Sus scrofa ALPK3 (alpha kinase 3)

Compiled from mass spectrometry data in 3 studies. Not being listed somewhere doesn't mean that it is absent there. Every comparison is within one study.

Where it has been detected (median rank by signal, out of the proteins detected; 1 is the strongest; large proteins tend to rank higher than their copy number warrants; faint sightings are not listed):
- fermented sausage (Sus scrofa with Lactococcus lactis); no. 460 of 1900 (1 study)
- longissimus dorsi muscle; no. 1300 of 5100 (1 study)
- skeletal muscle; no. 1000 of 3000 (1 study)

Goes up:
- longissimus dorsi muscle of large-body Lijiang pigs; 6 months vs 0 months old, large-body Lijiang pigs: 2.6x (n=3)
- longissimus dorsi muscle of small-body Lijiang pigs; 6 months vs 0 months old, small-body Lijiang pigs: 3.4x (n=3)